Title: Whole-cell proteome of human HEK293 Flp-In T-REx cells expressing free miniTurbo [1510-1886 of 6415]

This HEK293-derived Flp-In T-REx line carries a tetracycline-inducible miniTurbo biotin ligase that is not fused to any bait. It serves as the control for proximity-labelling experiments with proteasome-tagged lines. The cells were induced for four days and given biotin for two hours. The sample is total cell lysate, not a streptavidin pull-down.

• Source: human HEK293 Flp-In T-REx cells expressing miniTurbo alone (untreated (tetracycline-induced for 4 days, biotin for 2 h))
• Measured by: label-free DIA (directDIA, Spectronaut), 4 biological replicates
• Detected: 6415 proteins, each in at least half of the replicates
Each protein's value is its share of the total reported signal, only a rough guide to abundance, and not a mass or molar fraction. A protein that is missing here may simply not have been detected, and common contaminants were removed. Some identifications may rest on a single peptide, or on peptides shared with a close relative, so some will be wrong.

1510. PDXK | 0.017%
1511. MRPL27 | 0.017%
1512. SARS2 | 0.017%
1513. CHMP4A | 0.017%
1514. SRPK1 | 0.017%
1515. ELOVL5 | 0.017%
1516. PKMYT1 | 0.017%
1517. RPL7L1 | 0.017%
1518. YIPF4 | 0.017%
1519. PSPC1 | 0.017%
1520. LUC7L | 0.017%
1521. CAPN2 | 0.017%
1522. ARHGEF6 | 0.017%
1523. THEM6 | 0.017%
1524. EEF1D | 0.017%
1525. HDAC2 | 0.017%
1526. MAP2K1 | 0.017%
1527. MRPS17 | 0.017%
1528. ERGIC1 | 0.017%
1529. TSR1 | 0.017%
1530. MRPL16 | 0.017%
1531. DDRGK1 | 0.017%
1532. PRPF6 | 0.017%
1533. EIF6 | 0.017%
1534. ENAH | 0.017%
1535. NHP2 | 0.017%
1536. CKS2 | 0.017%
1537. METTL1 | 0.017%
1538. CBR3 | 0.017%
1539. CSNK1A1 | 0.017%
1540. MRPL21 | 0.017%
1541. IFT27 | 0.017%
1542. ABHD14B | 0.017%
1543. MT-ND2 | 0.017%
1544. SCAMP1 | 0.017%
1545. TRAPPC4 | 0.017%
1546. LSM2 | 0.017%
1547. TMUB1 | 0.017%
1548. YARS2 | 0.017%
1549. MRPS27 | 0.017%
1550. HSPBP1 | 0.017%
1551. SEC13 | 0.017%
1552. TIMM44 | 0.017%
1553. RABL6 | 0.017%
1554. EXOSC10 | 0.017%
1555. KPNA6 | 0.017%
1556. SPTBN1 | 0.017%
1557. KRT18 | 0.017%
1558. B2M | 0.017%
1559. PDLIM5 | 0.017%
1560. TRIM65 | 0.017%
1561. CTNNA1 | 0.017%
1562. CHERP | 0.017%
1563. BLMH | 0.017%
1564. GNPDA2 | 0.017%
1565. GMPPA | 0.017%
1566. SPCS2 | 0.017%
1567. NUP85 | 0.017%
1568. SRP54 | 0.017%
1569. HMOX2 | 0.017%
1570. TIMM9 | 0.017%
1571. HSPA4L | 0.017%
1572. FAM98A | 0.017%
1573. ACO1 | 0.017%
1574. VKORC1L1 | 0.017%
1575. TTC9C | 0.017%
1576. CXADR | 0.017%
1577. RNASEH2A | 0.017%
1578. HNRNPH3 | 0.017%
1579. FLNB | 0.017%
1580. TOMM6 | 0.017%
1581. H1-0 | 0.017%
1582. CHTOP | 0.017%
1583. SEC22B | 0.017%
1584. SH3GLB2 | 0.017%
1585. PLGRKT | 0.017%
1586. BRK1 | 0.017%
1587. DPCD | 0.017%
1588. TCERG1 | 0.017%
1589. ABI1 | 0.017%
1590. ATPAF1 | 0.017%
1591. XPNPEP1 | 0.017%
1592. MSI2 | 0.017%
1593. NUDCD3 | 0.017%
1594. PPP2R5D | 0.017%
1595. BCKDHA | 0.017%
1596. MRPL53 | 0.017%
1597. RFC3 | 0.017%
1598. PKN2 | 0.017%
1599. GFPT1 | 0.017%
1600. SNRPD2 | 0.017%
1601. STK24 | 0.017%
1602. EXOSC3 | 0.017%
1603. SYVN1 | 0.017%
1604. SEC23A | 0.017%
1605. CLPP | 0.017%
1606. TPM1 | 0.017%
1607. HM13 | 0.017%
1608. MRPL58 | 0.017%
1609. QKI | 0.017%
1610. NOMO2 | 0.017%
1611. RSRC2 | 0.017%
1612. MED20 | 0.017%
1613. DNM2 | 0.017%
1614. PPP4C | 0.016%
1615. NUP37 | 0.016%
1616. SLC3A2 | 0.016%
1617. DIAPH1 | 0.016%
1618. RAB5B | 0.016%
1619. SLC29A1 | 0.016%
1620. MGST3 | 0.016%
1621. TLE5 | 0.016%
1622. BYSL | 0.016%
1623. SYAP1 | 0.016%
1624. NTMT1 | 0.016%
1625. POLR3F | 0.016%
1626. KIF2A | 0.016%
1627. TMEM126A | 0.016%
1628. CYC1 | 0.016%
1629. ATAD1 | 0.016%
1630. LYPLAL1 | 0.016%
1631. CHCHD4 | 0.016%
1632. POLR2C | 0.016%
1633. ARF1 | 0.016%
1634. SRSF12 | 0.016%
1635. PRKAG1 | 0.016%
1636. TMSB10 | 0.016%
1637. TMX4 | 0.016%
1638. CNN2 | 0.016%
1639. POFUT1 | 0.016%
1640. AGPS | 0.016%
1641. VMA21 | 0.016%
1642. GRPEL1 | 0.016%
1643. MRPS5 | 0.016%
1644. ALG6 | 0.016%
1645. DEGS1 | 0.016%
1646. TTN | 0.016%
1647. KRAS | 0.016%
1648. FH | 0.016%
1649. RPS29 | 0.016%
1650. FLOT1 | 0.016%
1651. OGDH | 0.016%
1652. COA4 | 0.016%
1653. TIMM17B | 0.016%
1654. AP2B1 | 0.016%
1655. SCAMP2 | 0.016%
1656. LAMTOR1 | 0.016%
1657. NUP210 | 0.016%
1658. ECH1 | 0.016%
1659. NDUFS1 | 0.016%
1660. TIMM10 | 0.016%
1661. CARM1 | 0.016%
1662. BCAT2 | 0.016%
1663. PELO | 0.016%
1664. UGDH | 0.016%
1665. SART3 | 0.016%
1666. ORC2 | 0.016%
1667. EIF3J | 0.016%
1668. UBXN7 | 0.016%
1669. FAM98B | 0.016%
1670. MRPL11 | 0.016%
1671. LSM4 | 0.016%
1672. GNAI3 | 0.016%
1673. SCARB2 | 0.016%
1674. SLC7A5 | 0.016%
1675. ATG3 | 0.016%
1676. SNRNP40 | 0.016%
1677. ATXN2L | 0.016%
1678. FAH | 0.016%
1679. ASAH1 | 0.016%
1680. LIN28B | 0.016%
1681. SUCLG2 | 0.016%
1682. BRIX1 | 0.016%
1683. ADD1 | 0.016%
1684. LPCAT3 | 0.016%
1685. ECHDC1 | 0.016%
1686. PAFAH1B1 | 0.016%
1687. TLE3 | 0.016%
1688. KLC2 | 0.016%
1689. DCTN1 | 0.016%
1690. CCDC6 | 0.016%
1691. UBXN1 | 0.016%
1692. EMG1 | 0.016%
1693. CLPX | 0.016%
1694. CAST | 0.016%
1695. CAV1 | 0.016%
1696. THOP1 | 0.016%
1697. TXLNG | 0.016%
1698. S100A13 | 0.016%
1699. NDRG1 | 0.016%
1700. MTCH1 | 0.016%
1701. SYTL4 | 0.016%
1702. MICOS13 | 0.016%
1703. RPL19 | 0.016%
1704. LCLAT1 | 0.016%
1705. GPD2 | 0.016%
1706. WBP2 | 0.016%
1707. LNPK | 0.016%
1708. PSMG4 | 0.016%
1709. DNM3 | 0.016%
1710. TCAF1 | 0.016%
1711. POLDIP3 | 0.016%
1712. SEC23IP | 0.016%
1713. DDX47 | 0.016%
1714. DERL1 | 0.016%
1715. MEPCE | 0.016%
1716. NDUFV2 | 0.016%
1717. DDX19A | 0.016%
1718. DHX30 | 0.016%
1719. STAU1 | 0.016%
1720. SFXN2 | 0.016%
1721. BLTP1 | 0.016%, found in 3 of 4
1722. SNX12 | 0.016%
1723. CDC34 | 0.016%
1724. NR2C2AP | 0.016%
1725. SEC23B | 0.016%
1726. MRPL38 | 0.016%
1727. LETM1 | 0.016%
1728. TMOD3 | 0.015%
1729. NMT1 | 0.015%
1730. TPR | 0.015%
1731. DPP3 | 0.015%
1732. DNAJC11 | 0.015%
1733. PNPT1 | 0.015%
1734. CTNNBL1 | 0.015%
1735. CSNK2A2 | 0.015%
1736. CDKN2AIPNL | 0.015%
1737. RTN3 | 0.015%
1738. NIPSNAP3A | 0.015%
1739. FKBP11 | 0.015%
1740. PDE6D | 0.015%
1741. RP2 | 0.015%
1742. ATP2B1 | 0.015%
1743. BUD31 | 0.015%
1744. GPD1L | 0.015%
1745. MAD2L1BP | 0.015%
1746. CFAP298 | 0.015%
1747. NAPA | 0.015%
1748. AP1B1 | 0.015%
1749. TIGAR | 0.015%
1750. COIL | 0.015%
1751. HUWE1 | 0.015%
1752. AAMDC | 0.015%
1753. CD46 | 0.015%
1754. CD9 | 0.015%
1755. CD276 | 0.015%
1756. PRCP | 0.015%
1757. PTPN1 | 0.015%
1758. SAMM50 | 0.015%
1759. SAP30BP | 0.015%
1760. SCP2 | 0.015%
1761. WBP11 | 0.015%
1762. ARFGAP2 | 0.015%
1763. AP1G1 | 0.015%
1764. DDX18 | 0.015%
1765. C11orf54 | 0.015%
1766. NCAPG | 0.015%
1767. CLPTM1L | 0.015%
1768. CKAP5 | 0.015%
1769. ARPC1B | 0.015%
1770. IVD | 0.015%
1771. EIF5 | 0.015%
1772. PCYOX1 | 0.015%
1773. CCDC47 | 0.015%
1774. TBCC | 0.015%
1775. SCD | 0.015%
1776. GBA1 | 0.015%
1777. CCDC134 | 0.015%
1778. NUDT4 | 0.015%
1779. SPART | 0.015%
1780. ERI1 | 0.015%
1781. JUP | 0.015%
1782. MRPS7 | 0.015%
1783. CDK16 | 0.015%
1784. GRSF1 | 0.015%
1785. OGFR | 0.015%
1786. RPRD1A | 0.015%
1787. MAPRE2 | 0.015%
1788. AP3D1 | 0.015%
1789. AGFG1 | 0.015%
1790. LIPA | 0.015%
1791. MRPL15 | 0.015%
1792. RBM17 | 0.015%
1793. COPS3 | 0.015%
1794. TMX3 | 0.015%
1795. SPTAN1 | 0.015%
1796. SACM1L | 0.015%
1797. CLUH | 0.015%
1798. UFD1 | 0.015%
1799. NUP50 | 0.015%
1800. TXN2 | 0.015%
1801. MRPL3 | 0.015%
1802. VPS25 | 0.015%
1803. UCK2 | 0.015%
1804. TMEM263 | 0.015%
1805. HSBP1 | 0.015%
1806. CNN3 | 0.015%
1807. NPLOC4 | 0.015%
1808. UBE2S | 0.015%
1809. RNMT | 0.015%
1810. CRYZ | 0.015%
1811. NDUFAB1 | 0.015%
1812. CKS1B | 0.015%
1813. GAR1 | 0.015%
1814. CTPS2 | 0.015%
1815. STX12 | 0.015%
1816. VMP1 | 0.015%
1817. LSM14B | 0.015%
1818. TRIAP1 | 0.015%
1819. MBD3 | 0.015%
1820. MAP1B | 0.015%
1821. MRE11 | 0.015%
1822. C19orf25 | 0.015%
1823. TMT1A | 0.015%
1824. SEC63 | 0.015%
1825. PWP1 | 0.015%
1826. UMPS | 0.015%
1827. STAMBP | 0.015%
1828. SPC25 | 0.015%
1829. MLEC | 0.015%
1830. PRPF31 | 0.015%
1831. EIF4A2 | 0.015%
1832. DAZAP1 | 0.015%
1833. SERF2 | 0.015%
1834. CHP1 | 0.015%
1835. MPST | 0.015%
1836. ATP6AP2 | 0.015%
1837. GLB1 | 0.015%
1838. MRPL52 | 0.015%
1839. DNAJC2 | 0.015%
1840. SH3GLB1 | 0.015%
1841. CHMP3 | 0.015%
1842. FNTA | 0.015%
1843. EIF2B5 | 0.015%
1844. IRF2BP2 | 0.015%
1845. CISD1 | 0.015%
1846. FUS | 0.015%
1847. PPP3R1 | 0.015%
1848. ERG28 | 0.015%
1849. DRAP1 | 0.015%
1850. TOE1 | 0.015%
1851. NDUFA11 | 0.015%
1852. PURA | 0.015%
1853. EPS15 | 0.015%
1854. MTA2 | 0.015%
1855. DPYSL3 | 0.015%
1856. CMPK1 | 0.015%
1857. TPMT | 0.015%
1858. LUC7L3 | 0.015%
1859. LMNA | 0.015%
1860. DUSP3 | 0.015%
1861. PUS1 | 0.015%
1862. AGK | 0.014%
1863. CORO7 | 0.014%
1864. TMEM70 | 0.014%
1865. CFAP20 | 0.014%
1866. PGP | 0.014%
1867. PAXX | 0.014%
1868. PBDC1 | 0.014%
1869. REXO2 | 0.014%
1870. BDH2 | 0.014%
1871. ME1 | 0.014%
1872. COPG2 | 0.014%
1873. TOMM70 | 0.014%
1874. F11R | 0.014%
1875. HSPA14 | 0.014%
1876. NDUFS5 | 0.014%
1877. CWF19L1 | 0.014%
1878. BUD23 | 0.014%
1879. PIR | 0.014%
1880. FIP1L1 | 0.014%
1881. CERS2 | 0.014%
1882. KGD4 | 0.014%
1883. YTHDF3 | 0.014%
1884. PRPF4 | 0.014%
1885. JMJD4 | 0.014%
1886. EDC3 | 0.014%